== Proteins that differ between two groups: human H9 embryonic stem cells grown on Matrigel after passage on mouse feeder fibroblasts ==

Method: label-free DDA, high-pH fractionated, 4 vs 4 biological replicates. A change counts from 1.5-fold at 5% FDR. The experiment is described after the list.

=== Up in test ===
  DND1 Dead end protein homolog 1: 19-fold, 4/4 agree, q=0.002
  QNG1 Queuosine 5'-phosphate N-glycosylase/hydrolase: 8.2-fold, 4/4 agree, q=0.009
  PKP3 Plakophilin-3: 6-fold, 4/4 agree, q=0.03
  RAB17 Ras-related protein Rab-17: 5.2-fold, 4/4 agree, q=0.009
  TSPYL5 Testis-specific Y-encoded-like protein 5: 4.7-fold, 4/4 agree, q=0.02
  CCDC186 Coiled-coil domain-containing protein 186: 4.4-fold, 4/4 agree, q=0.006
  H1-1 Histone H1.1: 4.4-fold, 4/4 agree, q=0.007
  MCAM Cell surface glycoprotein MUC18: 3.8-fold, 4/4 agree, q=0.01
  NRK Nik-related protein kinase: 3.8-fold, 4/4 agree, q=0.008
  LGALS1 Galectin-1: 3.8-fold, 4/4 agree, q=0.01
  FGD5 FYVE, RhoGEF and PH domain-containing protein 5: 3.6-fold, 4/4 agree, q=0.02
  NIN Ninein: 3.5-fold, 4/4 agree, q=0.01
  ATP1A3 Sodium/potassium-transporting ATPase subunit alpha-3: 3.5-fold, 4/4 agree, q=0.001
  SEPHS2 Selenide, water dikinase 2: 3.5-fold, 4/4 agree, q=0.03
  CPS1 Carbamoyl-phosphate synthase [ammonia], mitochondrial: 3.2-fold, 4/4 agree, q=0.04
  HPDL 4-hydroxyphenylpyruvate dioxygenase-like protein: 3.1-fold, 4/4 agree, q=0.01
  DTNA Dystrobrevin alpha: 2.7-fold, 4/4 agree, q=0.02
  GAP43 Neuromodulin: 2.7-fold, 4/4 agree, q=0.0005
  ARRB1 Beta-arrestin-1: 2.7-fold, 4/4 agree, q=0.04
  HMOX1 Heme oxygenase 1: 2.5-fold, 4/4 agree, q=0.02
  CNN1 Calponin-1: 2.5-fold, 4/4 agree, q=0.03
  PUS7L Pseudouridylate synthase PUS7L: 2.5-fold, 4/4 agree, q=0.05
  MID1 E3 ubiquitin-protein ligase Midline-1: 2.5-fold, 4/4 agree, q=0.009
  DCAF4 DDB1- and CUL4-associated factor 4: 2.4-fold, 4/4 agree, q=0.05
  NLRP2 NACHT, LRR and PYD domains-containing protein 2: 2.4-fold, 4/4 agree, q=0.008
  ARHGAP4 Rho GTPase-activating protein 4: 2.3-fold, 4/4 agree, q=0.02
  PRPS2 Ribose-phosphate pyrophosphokinase 2: 2.2-fold, 4/4 agree, q=0.009
  NCEH1 Neutral cholesterol ester hydrolase 1: 2.2-fold, 4/4 agree, q=0.03
  CCNT1 Cyclin-T1: 2.2-fold, 4/4 agree, q=0.02
  L1RE1 LINE-1 retrotransposable element ORF1 protein: 2.1-fold, 4/4 agree, q=0.02
  PNPO Pyridoxine-5'-phosphate oxidase: 2.1-fold, 4/4 agree, q=0.04
  MRPS26 Small ribosomal subunit protein mS26: 2.1-fold, 4/4 agree, q=0.007
  GPR143 G-protein coupled receptor 143: 2.1-fold, 4/4 agree, q=0.02
  ITCH E3 ubiquitin-protein ligase Itchy homolog: 2.1-fold, 4/4 agree, q=0.03
  CLUH Clustered mitochondria protein homolog: 2-fold, 4/4 agree, q=0.007
  RAB20 Ras-related protein Rab-20: 2-fold, 4/4 agree, q=0.03
  PCYT1A Choline-phosphate cytidylyltransferase A: 2-fold, 4/4 agree, q=0.02
  FLNB Filamin-B: 1.9-fold, 4/4 agree, q=0.01
  TCEAL4 Transcription elongation factor A protein-like 4: 1.9-fold, 4/4 agree, q=0.04
  TBC1D23 TBC1 domain family member 23: 1.9-fold, 4/4 agree, q=0.03
  CTSL Procathepsin L: 1.9-fold, 4/4 agree, q=0.05
  CPT1A Carnitine O-palmitoyltransferase 1, liver isoform: 1.8-fold, 4/4 agree, q=0.04
  SORT1 Sortilin: 1.8-fold, 4/4 agree, q=0.05
  L1CAM Neural cell adhesion molecule L1: 1.8-fold, 4/4 agree, q=0.04
  MRS2 Magnesium transporter MRS2 homolog, mitochondrial: 1.8-fold, 4/4 agree, q=0.05
  PWP1 Periodic tryptophan protein 1 homolog: 1.8-fold, 4/4 agree, q=0.04
  PFKP ATP-dependent 6-phosphofructokinase, platelet type: 1.7-fold, 4/4 agree, q=0.03
  ENPP1 Ectonucleotide pyrophosphatase/phosphodiesterase family member 1: 1.7-fold, 4/4 agree, q=0.04
  SIRT1 NAD-dependent protein deacetylase sirtuin-1: 1.7-fold, 4/4 agree, q=0.01
  Sec22b Vesicle-trafficking protein SEC22b: 1.7-fold, 4/4 agree, q=0.03
  MYG1 MYG1 exonuclease: 1.7-fold, 4/4 agree, q=0.04
  RMND1 Required for meiotic nuclear division protein 1 homolog: 1.7-fold, 4/4 agree, q=0.04
  TFRC Transferrin receptor protein 1: 1.7-fold, 4/4 agree, q=0.02
  ACTN4 Alpha-actinin-4: 1.6-fold, 4/4 agree, q=0.04
  DAAM1 Disheveled-associated activator of morphogenesis 1: 1.6-fold, 4/4 agree, q=0.04
  HK1 Hexokinase-1: 1.6-fold, 4/4 agree, q=0.01
  UQCRC1 Cytochrome b-c1 complex subunit 1, mitochondrial: 1.6-fold, 4/4 agree, q=0.02
  IDH3B Isocitrate dehydrogenase [NAD] subunit beta, mitochondrial: 1.6-fold, 4/4 agree, q=0.05
  EIF2D Eukaryotic translation initiation factor 2D: 1.6-fold, 4/4 agree, q=0.02
  PLS3 Plastin-3: 1.6-fold, 4/4 agree, q=0.04
  MARS2 Methionine--tRNA ligase, mitochondrial: 1.6-fold, 4/4 agree, q=0.04
  SORL1 Sortilin-related receptor: 1.6-fold, 4/4 agree, q=0.03
  LAD1 Ladinin-1: 1.6-fold, 4/4 agree, q=0.04
  PRRC2B Protein PRRC2B: 1.6-fold, 4/4 agree, q=0.04
  Surf4 Surfeit locus protein 4: 1.6-fold, 4/4 agree, q=0.04
  SORBS1 Sorbin and SH3 domain-containing protein 1: 1.6-fold, 4/4 agree, q=0.03
  CAPG Macrophage-capping protein: 1.6-fold, 4/4 agree, q=0.05
  MTAP S-methyl-5'-thioadenosine phosphorylase: 1.6-fold, 4/4 agree, q=0.05
  RAB8B Ras-related protein Rab-8B: 1.5-fold, 4/4 agree, q=0.04
  PKM Pyruvate kinase PKM: 1.5-fold, 4/4 agree, q=0.04
  KIAA1217 Sickle tail protein homolog: 1.5-fold, 4/4 agree, q=0.04
  CSNK1A1 Casein kinase I isoform alpha: 1.5-fold, 4/4 agree, q=0.04

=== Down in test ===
  MSI1 RNA-binding protein Musashi homolog 1: 5.5-fold, 4/4 agree, q=0.003
  ATR Serine/threonine-protein kinase ATR: 5.3-fold, 4/4 agree, q=0.002
  USP3 Ubiquitin carboxyl-terminal hydrolase 3: 5.3-fold, 2/2 agree, q=0.01
  ZNF516 Zinc finger protein 516: 4.6-fold, 4/4 agree, q=0.03
  NR6A1 Nuclear receptor subfamily 6 group A member 1: 4.4-fold, 4/4 agree, q=0.009
  Tusc3 Dolichyl-diphosphooligosaccharide--protein glycosyltransferase subunit TUSC3: 3.6-fold, 4/4 agree, q=0.01
  EIF4G2 Eukaryotic translation initiation factor 4 gamma 2: 3.5-fold, 4/4 agree, q=0.0002
  WNK2 Serine/threonine-protein kinase WNK2: 3.4-fold, 4/4 agree, q=0.04
  IMPA1 Inositol monophosphatase 1: 3.3-fold, 4/4 agree, q=0.003
  CDK6 Cyclin-dependent kinase 6: 3.1-fold, 4/4 agree, q=0.03
  Macroh2a2 Core histone macro-H2A.2: 3.1-fold, 4/4 agree, q=0.002
  SALL1 Sal-like protein 1: 3-fold, 4/4 agree, q=0.008
  NME4 Nucleoside diphosphate kinase, mitochondrial: 2.8-fold, 4/4 agree, q=0.02
  SLC6A8 Sodium- and chloride-dependent creatine transporter 1: 2.8-fold, 4/4 agree, q=0.03
  Zic2 Zinc finger protein ZIC 2: 2.8-fold, 4/4 agree, q=0.02
  EFNB1 Ephrin-B1: 2.7-fold, 3/3 agree, q=0.01
  UBN2 Ubinuclein-2: 2.6-fold, 4/4 agree, q=0.04
  SLC25A21 Mitochondrial 2-oxodicarboxylate carrier: 2.6-fold, 4/4 agree, q=0.02
  P3H3 Prolyl 3-hydroxylase 3: 2.6-fold, 4/4 agree, q=0.02
  FNDC3A Fibronectin type-III domain-containing protein 3A: 2.6-fold, 2/2 agree, q=0.04
  TBL2 Transducin beta-like protein 2: 2.6-fold, 4/4 agree, q=0.03
  CCDC88A Girdin: 2.6-fold, 4/4 agree, q=0.02
  STAG1 Cohesin subunit SA-1: 2.5-fold, 4/4 agree, q=0.004
  CHML Rab proteins geranylgeranyltransferase component A 2: 2.5-fold, 4/4 agree, q=0.04
  ACADSB Short/branched chain specific acyl-CoA dehydrogenase, mitochondrial: 2.5-fold, 4/4 agree, q=0.03
  EPB41L3 Band 4.1-like protein 3: 2.5-fold, 4/4 agree, q=0.01
  SHANK2 SH3 and multiple ankyrin repeat domains protein 2: 2.4-fold, 3/3 agree, q=0.02
  DERA Deoxyribose-phosphate aldolase: 2.4-fold, 4/4 agree, q=0.01
  ERBB2 Receptor tyrosine-protein kinase erbB-2: 2.4-fold, 4/4 agree, q=0.002
  PIR Pirin: 2.3-fold, 4/4 agree, q=0.04
  UGT8 2-hydroxyacylsphingosine 1-beta-galactosyltransferase: 2.3-fold, 4/4 agree, q=0.03
  URI1 Unconventional prefoldin RPB5 interactor 1: 2.2-fold, 4/4 agree, q=0.009
  MARCKS Myristoylated alanine-rich C-kinase substrate: 2.2-fold, 4/4 agree, q=0.02
  MPRIP Myosin phosphatase Rho-interacting protein: 2.2-fold, 4/4 agree, q=0.03
  IMPA2 Inositol monophosphatase 2: 2.2-fold, 4/4 agree, q=0.03
  FGFR1 Fibroblast growth factor receptor 1: 2.1-fold, 4/4 agree, q=0.04
  HIC2 Hypermethylated in cancer 2 protein: 2.1-fold, 4/4 agree, q=0.05
  ARHGEF40 Rho guanine nucleotide exchange factor 40: 2.1-fold, 4/4 agree, q=0.006
  HSD11B2 11-beta-hydroxysteroid dehydrogenase type 2: 2.1-fold, 4/4 agree, q=0.02
  INPPL1 Phosphatidylinositol 3,4,5-trisphosphate 5-phosphatase 2: 2.1-fold, 4/4 agree, q=0.02
  BRD1 Bromodomain-containing protein 1: 2.1-fold, 4/4 agree, q=0.05
  FREM2 FRAS1-related extracellular matrix protein 2: 2-fold, 4/4 agree, q=0.03
  H1-5 Histone H1.5: 2-fold, 4/4 agree, q=0.007
  KIF21A Kinesin-like protein KIF21A: 2-fold, 4/4 agree, q=0.01
  H1-10 Histone H1.10: 2-fold, 4/4 agree, q=0.002
  NUCKS1 Nuclear ubiquitous casein and cyclin-dependent kinase substrate 1: 2-fold, 4/4 agree, q=0.02
  ZNF219 Zinc finger protein 219: 2-fold, 4/4 agree, q=0.04
  ALKBH5 RNA demethylase ALKBH5: 2-fold, 4/4 agree, q=0.01
  RCN1 Reticulocalbin-1: 2-fold, 4/4 agree, q=0.03
  ZNF280C Zinc finger protein 280C: 2-fold, 4/4 agree, q=0.03
  SPTBN2 Spectrin beta chain, non-erythrocytic 2: 2-fold, 4/4 agree, q=0.04
  SALL3 Sal-like protein 3: 2-fold, 4/4 agree, q=0.04
  SOX3 Transcription factor SOX-3: 1.9-fold, 3/3 agree, q=0.05
  ISOC1 Isochorismatase domain-containing protein 1: 1.9-fold, 4/4 agree, q=0.04
  TOP2B DNA topoisomerase 2-beta: 1.9-fold, 4/4 agree, q=0.02
  PTPN13 Tyrosine-protein phosphatase non-receptor type 13: 1.9-fold, 4/4 agree, q=0.01
  ASNS Asparagine synthetase [glutamine-hydrolyzing]: 1.9-fold, 4/4 agree, q=0.01
  UACA Uveal autoantigen with coiled-coil domains and ankyrin repeats: 1.9-fold, 4/4 agree, q=0.03
  SUFU Suppressor of fused homolog: 1.9-fold, 4/4 agree, q=0.05
  CHD7 Chromodomain-helicase-DNA-binding protein 7: 1.9-fold, 4/4 agree, q=0.005
  ALDH3A2 Aldehyde dehydrogenase family 3 member A2: 1.9-fold, 4/4 agree, q=0.005
  DHRS7 Dehydrogenase/reductase SDR family member 7: 1.9-fold, 4/4 agree, q=0.03
  ARID1A AT-rich interactive domain-containing protein 1A: 1.9-fold, 4/4 agree, q=0.007
  ATAD2B ATPase family AAA domain-containing protein 2B: 1.9-fold, 4/4 agree, q=0.02
  GATAD2B Transcriptional repressor p66-beta: 1.8-fold, 4/4 agree, q=0.03
  CABIN1 Calcineurin-binding protein cabin-1: 1.8-fold, 4/4 agree, q=0.04
  ZCRB1 Zinc finger CCHC-type and RNA-binding motif-containing protein 1: 1.8-fold, 4/4 agree, q=0.03
  NSD3 Histone-lysine N-methyltransferase NSD3: 1.8-fold, 4/4 agree, q=0.04
  CORO2B Coronin-2B: 1.8-fold, 4/4 agree, q=0.04
  GCA Grancalcin: 1.8-fold, 4/4 agree, q=0.04
  HOMER1 Homer protein homolog 1: 1.8-fold, 4/4 agree, q=0.05
  ECI2 Enoyl-CoA delta isomerase 2: 1.8-fold, 4/4 agree, q=0.01
  NADK2 NAD kinase 2, mitochondrial: 1.8-fold, 4/4 agree, q=0.02
  ROCK1 Rho-associated protein kinase 1: 1.8-fold, 4/4 agree, q=0.008
  BCAT1 Branched-chain-amino-acid aminotransferase, cytosolic: 1.8-fold, 4/4 agree, q=0.02
  PBXIP1 Pre-B-cell leukemia transcription factor-interacting protein 1: 1.7-fold, 4/4 agree, q=0.03
  ITPR2 Inositol 1,4,5-trisphosphate-gated calcium channel ITPR2: 1.7-fold, 4/4 agree, q=0.02
  ZHX2 Zinc fingers and homeoboxes protein 2: 1.7-fold, 4/4 agree, q=0.04
  ADNP Activity-dependent neuroprotector homeobox protein: 1.7-fold, 4/4 agree, q=0.02
  SEPTIN5 Septin-5: 1.7-fold, 4/4 agree, q=0.04
  UST Uronyl 2-sulfotransferase: 1.7-fold, 4/4 agree, q=0.05
  TRIM71 E3 ubiquitin-protein ligase TRIM71: 1.7-fold, 4/4 agree, q=0.02
  SBF1 Myotubularin-related protein 5: 1.7-fold, 4/4 agree, q=0.04
  SLC44A1 Choline transporter-like protein 1: 1.7-fold, 4/4 agree, q=0.03
  ZBED5 Zinc finger BED domain-containing protein 5: 1.7-fold, 4/4 agree, q=0.05
  ABI2 Abl interactor 2: 1.7-fold, 4/4 agree, q=0.03
  MAP3K4 Mitogen-activated protein kinase kinase kinase 4: 1.7-fold, 4/4 agree, q=0.04
  PEA15 Astrocytic phosphoprotein PEA-15: 1.6-fold, 4/4 agree, q=0.04
  TP53BP1 TP53-binding protein 1: 1.6-fold, 4/4 agree, q=0.01
  MKI67 Proliferation marker protein Ki-67: 1.6-fold, 4/4 agree, q=0.03
  SALL2 Sal-like protein 2: 1.6-fold, 4/4 agree, q=0.02
  SMCHD1 Structural maintenance of chromosomes flexible hinge domain-containing protein 1: 1.6-fold, 4/4 agree, q=0.02
  STXBP4 Syntaxin-binding protein 4: 1.6-fold, 4/4 agree, q=0.04
  SLC12A2 Solute carrier family 12 member 2: 1.6-fold, 4/4 agree, q=0.04
  PRXL2A Peroxiredoxin-like 2A: 1.6-fold, 4/4 agree, q=0.03
  PDK3 [Pyruvate dehydrogenase (acetyl-transferring)] kinase isozyme 3, mitochondrial: 1.6-fold, 4/4 agree, q=0.04
  KIF14 Kinesin-like protein KIF14: 1.6-fold, 4/4 agree, q=0.04
  ADAR Double-stranded RNA-specific adenosine deaminase: 1.6-fold, 4/4 agree, q=0.02
  FRAS1 Extracellular matrix organizing protein FRAS1: 1.6-fold, 4/4 agree, q=0.04
  HIRA Protein HIRA: 1.5-fold, 4/4 agree, q=0.04
  BLM RecQ-like DNA helicase BLM: 1.5-fold, 4/4 agree, q=0.02
  DNAJC10 DnaJ homolog subfamily C member 10: 1.5-fold, 4/4 agree, q=0.03
  MTA1 Metastasis-associated protein MTA1: 1.5-fold, 4/4 agree, q=0.04
  QSER1 Glutamine and serine-rich protein 1: 1.5-fold, 4/4 agree, q=0.05
  ETFB Electron transfer flavoprotein subunit beta: 1.5-fold, 4/4 agree, q=0.04

The comparison: DAP5 shRNA knockdown vs non-targeting shRNA. DAP5, also called eIF4G2, is a relative of the eIF4G translation initiation factors. It supports noncanonical and cap-independent translation of particular mRNAs and is needed for embryonic stem cells to differentiate. Human H9 embryonic stem cells stably expressing an shRNA against DAP5 or a non-targeting shRNA were passaged on mouse feeder fibroblasts, then grown on Matrigel before whole-cell proteomics. The aim was to find proteins whose steady-state levels depend on DAP5-driven translation.

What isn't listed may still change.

EIF4G2 itself is reduced about 3.5-fold, confirming the knockdown. Girdin (CCDC88A), whose mRNA needs DAP5 for efficient translation, is among the lowered proteins, as are several developmental regulators including MSI1, SALL1, ZIC2, SOX3 and NR6A1. Steady-state protein levels also reflect indirect effects and turnover, so not every change reflects translation that depends directly on DAP5.